**NCU16844 (Cytochrome b-c1 complex subunit 10, mitochondrial), Neurospora crassa [V5IP95]**

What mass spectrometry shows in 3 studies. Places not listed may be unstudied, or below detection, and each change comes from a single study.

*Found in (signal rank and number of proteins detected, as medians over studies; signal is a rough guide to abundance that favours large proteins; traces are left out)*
• cultured cells: #650 of 3200 (2 studies, 400 to 910)
• conidia: #1700 of 3600 (1 study)
• mycelium: #1800 of 3600 (1 study)